# Homo sapiens Peroxisomal acyl-coenzyme A oxidase 3 (ACOX3) [O15254] (entries 1 to 271 of 542)

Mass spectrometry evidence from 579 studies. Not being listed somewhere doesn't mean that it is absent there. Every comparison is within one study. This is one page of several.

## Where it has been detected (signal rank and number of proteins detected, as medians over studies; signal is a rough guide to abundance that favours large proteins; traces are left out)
• RCC4 cells [#170 of 6300 (1 study)]
• stem cell-derived cardiomyocyte aggregates [#200 of 4000 (1 study)]
• brain organoids (Homo sapiens with Oropouche virus) [#770 of 5200 (1 study)]
• organotypic epidermis [#980 of 6700 (1 study)]
• 1411H cells [#600 of 2100 (1 study)]
• intestinal organoid monolayers (Homo sapiens with microbial community) [#1100 of 6300 (1 study)]
• A549-ACE2 cells (Homo sapiens with Severe acute respiratory syndrome coronavirus 2) [#1000 of 5700 (1 study)]
• bone marrow mesenchymal progenitor cells [#820 of 3500 (1 study)]
• THP-1 macrophages (Homo sapiens with Vaccinia virus) [#1200 of 7200 (1 study)]
• esophageal epithelium [#740 of 2500 (1 study)]
• A549-ACE2 cells (Homo sapiens with Severe acute respiratory syndrome-related coronavirus) [#1200 of 5700 (1 study)]
• OV231 cells [#1300 of 7200 (1 study)]
• myotubes [#960 of 3700 (2 studies, 250 to 1700)]
• skin organoid epidermis [#1400 of 7100 (1 study)]
• liver spheroids [#1000 of 3700 (2 studies, 810 to 1200)]
• primary hepatocytes [#1200 of 4900 (3 studies, 1200 to 2000)]
• dermal microvascular endothelial cells [#1400 of 6500 (1 study)]
• prostate cancer organoids [#1500 of 7100 (1 study)]
• hepatic stellate cells [#1400 of 6400 (1 study)]
• D283 Med cells [#1800 of 9600 (1 study)]
• circulating osteoprogenitor cells [#990 of 2900 (1 study)]
• saliva [#600 of 1000 (1 study)]
• TT cells [#1700 of 8100 (1 study)]
• PEO1 cells [#1500 of 6300 (1 study)]
• MCF7-TR cells [#1100 of 3100 (1 study)]
• hepatocyte spheroids [#1100 of 3200 (3 studies, 980 to 1200)]
• Huh7 cells (Homo sapiens with MERS coronavirus) [#1600 of 6900 (1 study)]
• iPSC-derived endothelial cells [#1600 of 6700 (1 study)]
• iPSC-derived astrocytes [#1600 of 6800 (4 studies, 840 to 3100)]
• kidney tubulointerstitium [#1700 of 6800 (1 study)]
• placenta barrier model [#1700 of 7000 (1 study)]
• proximal tubular epithelial cells [#1600 of 6400 (1 study)]
• bronchial epithelial cells (Homo sapiens with Severe acute respiratory syndrome-related coronavirus) [#1500 of 5400 (1 study)]
• nasal epithelium ALI culture (Homo sapiens with Severe acute respiratory syndrome coronavirus 2) [#1400 of 4300 (1 study)]
• nasal epithelium ALI culture [#1400 of 4300 (1 study)]
• astrocytes (Homo sapiens with Severe acute respiratory syndrome coronavirus 2) [#1600 of 5600 (1 study)]
• HSMM-C3 cells [#1300 of 4100 (1 study)]
• KGN cells [#1300 of 3800 (2 studies, 560 to 2000)]
• HBLAK cells [#1000 of 2400 (1 study)]
• hESC-derived organoids [#1800 of 7200 (1 study)]
• bronchial epithelial cells (Homo sapiens with Severe acute respiratory syndrome coronavirus 2) [#1600 of 5400 (1 study)]
• astrocytes (Homo sapiens with Human immunodeficiency virus 1 with Severe acute respiratory syndrome coronavirus 2) [#1600 of 5600 (1 study)]
• liver [#1500 of 4700 (20 studies, middle half 1400 to 2000)]
• RH36 cells [#1500 of 4300 (1 study)]
• H4 cells [#1600 of 5100 (1 study)]
• HFF-1 cells (Homo sapiens with Human betaherpesvirus 5) [#1600 of 5100 (1 study)]
• pericytes [#1900 of 6500 (1 study)]
• breast tumor [#1500 of 3800 (4 studies, 320 to 1700)]
• hippocampus [#1700 of 5300 (1 study)]
• ARPE-19 cells [#2200 of 8300 (1 study)]
• entorhinal cortex [#1700 of 4800 (1 study)]
• iPSC-derived cortical neurons [#1800 of 5500 (2 studies, 960 to 2600)]
• SW1710 cells [#1200 of 2500 (1 study)]
• monocyte-derived mature dendritic cells (Homo sapiens with Human alphaherpesvirus 1) [#1500 of 3900 (1 study)]
• NCI-H929 cells [#2300 of 8500 (1 study)]
• iPSC-derived dopaminergic neurons [#2300 of 8800 (1 study)]
• keratinocytes [#1600 of 3800 (3 studies, 610 to 2300)]
• hepatocytes [#1500 of 3500 (7 studies, 1100 to 2000)]
• Hep3B2.1-7 cells [#2100 of 6600 (1 study)]
• stratum corneum [#1500 of 3500 (1 study)]
• cholangiocytes [#2200 of 7500 (1 study)]
• mature monocyte-derived dendritic cells (Homo sapiens with human herpesvirus 2) [#1600 of 3800 (1 study)]
• granulosa cells [#1800 of 4600 (3 studies, 1500 to 3400)]
• CA1 region of hippocampus [#1900 of 5300 (1 study)]
• sputum [#1200 of 2200 (2 studies)]
• oocytes [#1100 of 1900 (1 study)]
• mature monocyte-derived dendritic cells (Homo sapiens with human herpesvirus 1) [#1600 of 3800 (1 study)]
• glioblastoma stem cells [#1300 of 2500 (1 study)]
• monocytes [#1400 of 2800 (1 study)]
• astrocytes [#1900 of 4800 (2 studies, 990 to 2700)]
• intestinal epithelial cell monolayers [#2000 of 5500 (1 study)]
• OCI-AML3 cells [#1500 of 2900 (1 study)]
• lentoid bodies [#2500 of 8700 (1 study)]
• SK-N-BE(2) cells [#2100 of 6000 (1 study)]
• mesangial cells [#2300 of 6800 (1 study)]
• pericytes (Homo sapiens with Human immunodeficiency virus 1 with Severe acute respiratory syndrome coronavirus 2) [#2200 of 6500 (1 study)]
• urothelial tumor cells [#1700 of 3700 (1 study)]
• differentiated neural progenitor cells [#2200 of 5900 (1 study)]
• kidney tubular epithelial cells [#2700 of 9200 (1 study)]
• cardiac organoids [#2000 of 5100 (2 studies, 1200 to 2800)]
• lung microvascular endothelial cells [#1900 of 4600 (1 study)]
• pericytes (Homo sapiens with Severe acute respiratory syndrome coronavirus 2) [#2300 of 6500 (1 study)]
• mammary epithelial and breast cancer cell lines [#1800 of 4300 (1 study)]
• prefrontal cortex [#2600 of 8500 (1 study)]
• diffuse intrinsic pontine glioma cells [#1600 of 3300 (1 study)]
• placental villi (Homo sapiens with Zika virus) [#1600 of 3200 (1 study)]
• HUVEC [#2300 of 6500 (5 studies, 2000 to 4700)]
• epidermis [#1200 of 1900 (1 study)]
• valve interstitial cells [#2500 of 7600 (1 study)]
• N/TERT-1 keratinocytes [#2400 of 6900 (1 study)]
• monocytes (Homo sapiens with Zika virus) [#1500 of 2800 (1 study)]
• choroid plexus organoids [#2300 of 6300 (1 study)]
• iPSC-derived cardiomyocytes [#2200 of 6100 (6 studies, 1300 to 3200)]
• U251 cells [#2100 of 5400 (1 study)]
• fibroblasts (Homo sapiens with Murine respirovirus) [#2500 of 7300 (1 study)]
• kidney cortex [#2000 of 4600 (2 studies, 1800 to 2100)]
• monocyte-derived mature dendritic cells (Homo sapiens with Human alphaherpesvirus 2) [#1800 of 3900 (1 study)]
• high-grade glioma [#1900 of 4600 (1 study)]
• fibroblasts (Homo sapiens with Human betaherpesvirus 5) [#2400 of 6900 (1 study)]
• monocyte-derived mature dendritic cells [#1800 of 3900 (1 study)]
• VCaP cells [#2500 of 7100 (1 study)]
• iPSC-derived astrocytes (Homo sapiens with JC polyomavirus) [#2500 of 7600 (1 study)]
• Huh7 cells [#2600 of 7900 (6 studies, 2000 to 4500)]
• placenta [#1500 of 2500 (1 study)]
• cultured breast cell line [#2500 of 6900 (1 study)]
• urothelial tumoroids [#1800 of 3800 (1 study)]
• esophagus [#1600 of 2800 (4 studies, 960 to 2400)]
• bile duct [#2000 of 4600 (1 study)]
• iPSC-derived neural cells [#2800 of 8300 (1 study)]
• iPSC-derived macrophages [#2600 of 7200 (2 studies, 1800 to 3400)]
• bone marrow mesenchymal stromal cells [#2100 of 4800 (2 studies, 1900 to 2400)]
• A549-ACE2 cells [#2300 of 5700 (1 study)]
• NCI-H1568 cells [#2600 of 7200 (1 study)]
• RPTEC/TERT1 cells [#2000 of 4000 (1 study)]
• mature monocyte-derived dendritic cells [#1900 of 3800 (1 study)]
• induced hepatocytes [#2400 of 5900 (1 study)]
• U-87 MG cells [#2700 of 7400 (3 studies, 1800 to 3300)]
• RT-112 cells [#1600 of 2600 (1 study)]
• cerebral cortex [#2200 of 4700 (2 studies, 580 to 3800)]
• nasal mucosa [#2000 of 4000 (1 study)]
• left atrium [#2300 of 5300 (1 study)]
• THP-1 cells (Homo sapiens with Semliki Forest virus) [#2200 of 4900 (1 study)]
• NCI-H838 cells [#1800 of 3100 (1 study)]
• intestine [#1600 of 2600 (1 study)]
• placental villi [#1800 of 3200 (1 study)]
• PNT1A cells [#2300 of 5300 (1 study)]
• MRC-5 cells [#2500 of 5900 (1 study)]
• bone marrow stromal stem cells [#2000 of 3700 (1 study)]
• HFFF-TERT fibroblasts (Homo sapiens with Human betaherpesvirus 5) [#2700 of 7000 (2 studies, 1800 to 3700)]
• liver endothelial cells [#3000 of 8400 (1 study)]
• chronic lymphocytic leukemia cells [#1800 of 3000 (1 study)]
• brain endothelial cells [#3000 of 8500 (1 study)]
• MCF-7 cells [#2600 of 6400 (20 studies, middle half 1900 to 3200)]
• skin [#1900 of 3400 (3 studies, 1800 to 2000)]
• aortic endothelial cells [#3000 of 8600 (1 study)]
• glioblastoma cells [#2700 of 6800 (4 studies, 650 to 4400)]
• HepAD38 cells [#2200 of 4400 (1 study)]
• synovial fibroblasts [#2500 of 6000 (1 study)]
• HT-1080 cells [#3000 of 8500 (2 studies, 3000 to 3100)]
• blood outgrowth endothelial cells [#3000 of 8300 (1 study)]
• MRC-5 cells (Homo sapiens with Simian adenovirus Y25 with Severe acute respiratory syndrome coronavirus 2) [#2500 of 5900 (1 study)]
• right atrial appendage [#2100 of 3900 (1 study)]
• germinal vesicle oocytes [#2600 of 6000 (1 study)]
• Tig120 fibroblasts [#2000 of 3500 (1 study)]
• COR-L24 cells [#3100 of 8500 (1 study)]
• iPSC-derived neuronal cells [#2900 of 7600 (1 study)]
• white matter [#2300 of 4700 (2 studies, 440 to 4200)]
• bronchoalveolar lavage fluid [#2300 of 4600 (1 study)]
• cortical organoids [#2500 of 5400 (2 studies, 2200 to 2700)]
• ovarian tumor [#2900 of 7300 (3 studies, 2000 to 4000)]
• monocyte-derived macrophages [#2500 of 5700 (6 studies, 1600 to 2800)]
• endothelial colony forming cells [#3100 of 8300 (1 study)]
• cardiac fibroblasts [#2100 of 3900 (1 study)]
• cancer-associated fibroblasts [#2800 of 6700 (2 studies, 1700 to 3900)]
• MEL202 R625G-DEG cells [#3000 of 7900 (1 study)]
• A549 cells (Homo sapiens with Severe acute respiratory syndrome coronavirus 2) [#2500 of 5500 (2 studies, 750 to 4300)]
• MDA-MB-231-LM2 cells [#2600 of 5600 (1 study)]
• adipose-derived stem cells [#1900 of 3100 (1 study)]
• dermal fibroblasts [#2600 of 5700 (8 studies, middle half 2200 to 3000)]
• bronchial epithelial cells [#2300 of 4600 (2 studies, 2100 to 2600)]
• U1 cells (Homo sapiens with Human immunodeficiency virus 1) [#2800 of 6400 (1 study)]
• SK-BR-3 cells [#2600 of 5600 (1 study)]
• Huh7 cells (Homo sapiens with SARS coronavirus) [#2800 of 6500 (1 study)]
• cultured adipocytes [#2700 of 6000 (1 study)]
• fibroblasts [#2900 of 7000 (4 studies, 2400 to 4200)]
• GAMG cells [#2900 of 7000 (2 studies, 2700 to 3200)]
• SaOS-2 cells [#2900 of 7000 (1 study)]
• heart left ventricle [#2900 of 6800 (2 studies, 2100 to 3600)]
• RC-K8 cells [#3100 of 7800 (1 study)]
• MCF10A cells [#2900 of 6800 (6 studies, 1900 to 4800)]
• cardiac endothelial cells [#3200 of 8400 (1 study)]
• patient-derived tumoroids [#2900 of 6600 (1 study)]
• iPSC-derived midbrain progenitor cells [#2900 of 6700 (1 study)]
• 2-cell embryo [#2800 of 6100 (1 study)]
• macrophages [#2100 of 3600 (2 studies, 1800 to 2400)]
• mesenchymal stem cells [#2500 of 4800 (4 studies, 1400 to 3900)]
• jejunal enterocytes [#2800 of 6200 (1 study)]
• 1BR3-hTERT cells [#3100 of 7400 (1 study)]
• pancreatic cancer cell lines [#2100 of 3500 (1 study)]
• right atrium [#2600 of 5200 (2 studies, 2200 to 3000)]
• A549 cells (Homo sapiens with Human adenovirus C serotype 5) [#2700 of 5600 (1 study)]
• TIG-3 cells [#3000 of 6700 (1 study)]
• jejunal mucosa [#3000 of 6400 (1 study)]
• LNCaP cells [#3000 of 6400 (4 studies, 2200 to 4000)]
• enteroids [#2900 of 6300 (1 study)]
• lung endothelial cells [#3400 of 8500 (1 study)]
• coronary artery endothelial cells [#2600 of 4800 (1 study)]
• OPM-2 cells [#3300 of 8100 (1 study)]
• SNU-423 cells [#3000 of 6600 (1 study)]
• MDA-MB-468 cells [#2900 of 6200 (4 studies, 1800 to 3700)]
• RKO cells [#3200 of 7300 (3 studies, 2900 to 3900)]
• cardiac microtissue [#2200 of 3300 (1 study)]
• lung [#3500 of 8800 (3 studies, 3500 to 5300)]
• C3A cells [#2200 of 3400 (1 study)]
• pheochromocytoma cells [#2300 of 3600 (1 study)]
• SK-N-SH cells (Homo sapiens with West Nile virus) [#2100 of 3200 (1 study)]
• THP-1 macrophages [#2800 of 5500 (6 studies, 1400 to 3800)]
• skeletal muscle fibers [#2100 of 3200 (1 study)]
• HFFF2 cells [#3100 of 6700 (1 study)]
• AML cells [#2900 of 5800 (4 studies, 2100 to 3400)]
• HMC3 cells [#3400 of 8100 (2 studies, 2900 to 3900)]
• heart [#2500 of 4400 (3 studies, 1900 to 3000)]
• OV81.2 cells [#3200 of 7200 (1 study)]
• prostate tumor orthograft (Homo sapiens with Mus musculus) [#2100 of 3100 (1 study)]
• KYSE-270 cells [#3500 of 8300 (1 study)]
• SK-N-SH cells [#2200 of 3300 (1 study)]
• dental pulp stem cells [#2500 of 4400 (1 study)]
• MCF7 and T47D cells [#3300 of 7400 (1 study)]
• A549 cells (Homo sapiens with Simian adenovirus Y25 with Severe acute respiratory syndrome coronavirus 2) [#3100 of 6400 (1 study)]
• MM.1S cells [#3200 of 6800 (3 studies, 2800 to 4700)]
• NCI-H660 cells [#3800 of 9500 (1 study)]
• MDA-MB-231 cells [#3100 of 6400 (13 studies, middle half 2600 to 3700)]
• BT-20 cells [#3000 of 6000 (2 studies, 2600 to 3400)]
• CD4+ T cells [#3400 of 7700 (2 studies, 2700 to 4200)]
• dermal lymphatic endothelial cells [#2700 of 4600 (1 study)]
• pancreatic tumor [#3500 of 8200 (2 studies, 3500 to 3600)]
• C-28/I2 cells [#2400 of 3800 (1 study)]
• SU.86.86 cells [#3500 of 7900 (1 study)]
• pancreatic islets [#2700 of 4700 (1 study)]
• iPSC-derived cardiac cells [#3300 of 6800 (1 study)]
• U2OS cells [#3300 of 6700 (9 studies, middle half 2900 to 3500)]
• Panc-1 cells [#3400 of 7100 (4 studies, 2900 to 4700)]
• T cells [#2500 of 4100 (2 studies, 2200 to 2900)]
• Hs 578T cells [#3000 of 5600 (2 studies, 2700 to 3300)]
• THP-1 cells [#3100 of 6000 (11 studies, middle half 2300 to 3900)]
• skeletal muscle myotubes [#2400 of 3600 (1 study)]
• HepG2 cells [#3500 of 7700 (13 studies, middle half 3200 to 4200)]
• frontal cortex [#2600 of 4100 (3 studies, 2300 to 4500)]
• anterior lens capsule [#3000 of 5500 (1 study)]
• pleura [#3000 of 5500 (1 study)]
• hTERT RPE-1 cells [#3400 of 7100 (1 study)]
• liver metastasis [#3400 of 7000 (1 study)]
• brain [#2900 of 5100 (3 studies, 2400 to 3500)]
• blood neutrophils [#2800 of 5000 (1 study)]
• peripheral blood mononuclear cells [#3000 of 5500 (2 studies, 2100 to 3900)]
• HFFF-TERT fibroblasts (Homo sapiens with human cytomegalovirus) [#3100 of 5800 (1 study)]
• left ventricle [#3000 of 5600 (4 studies, 2600 to 3400)]
• melanoma [#3500 of 7300 (1 study)]
• colon goblet cells [#3300 of 6800 (1 study)]
• sperm [#3400 of 6800 (2 studies, 1900 to 4900)]
• 1321N1 cells [#4300 of 11000 (1 study)]
• peripheral blood leukemia cells [#3100 of 5700 (2 studies, 2500 to 3700)]
• limbal epithelial stem cells [#2700 of 4100 (1 study)]
• kidney endothelial cells [#3800 of 8500 (1 study)]
• bone marrow mesenchymal stem cells [#3100 of 5500 (2 studies, 1900 to 4300)]
• vertebra bone marrow [#3100 of 5400 (1 study)]
• cerebral organoids [#3400 of 6500 (4 studies, 2000 to 3700)]
• OVCAR-3 cells [#3900 of 8700 (2 studies, 1500 to 6300)]
• K029A cells [#3400 of 6600 (1 study)]
• kidney [#2800 of 4500 (3 studies, 1800 to 3700)]
• CD8+ CAR-T cells [#3400 of 6400 (1 study)]
• U937 cells [#3200 of 5700 (4 studies, 1700 to 3300)]
• N/TERT keratinocytes [#2900 of 4700 (1 study)]
• exocrine pancreas parenchyma [#3200 of 5900 (1 study)]
• ERα-CALUX cells [#2900 of 4700 (1 study)]
• pancreatic cancer cells [#3300 of 5900 (2 studies, 1900 to 4600)]
• endothelial cells [#2800 of 4300 (1 study)]
• A549 cells [#3700 of 7300 (14 studies, middle half 2900 to 4500)]
• MIA PaCa-2 cells [#3600 of 6900 (2 studies, 2400 to 4800)]
• HFF-1 cells [#3700 of 7200 (2 studies, 1900 to 5400)]
• A549 cells (Homo sapiens with Influenza A virus) [#4100 of 8800 (2 studies, 3800 to 4300)]
• umbilical vein endothelial cells [#3300 of 5900 (3 studies, 2600 to 3400)]
• iPSC-derived neurons [#3800 of 7500 (4 studies, 2000 to 4700)]
• HMy2.C1R cells [#3800 of 7700 (1 study)]
• Calu-3 cells (Homo sapiens with Severe acute respiratory syndrome coronavirus 2) [#3800 of 7400 (3 studies, 2700 to 4000)]
• colon organoids [#3200 of 5400 (2 studies, 2200 to 4200)]
• medulloblastoma [#3700 of 7200 (1 study)]
• HFFF2 cells (Homo sapiens with Human betaherpesvirus 5) [#3600 of 6800 (1 study)]
• microglia [#3700 of 7200 (1 study)]
• lung tumor [#3400 of 5900 (2 studies, 2600 to 4100)]
• liver sinusoidal endothelial cells [#3600 of 6800 (1 study)]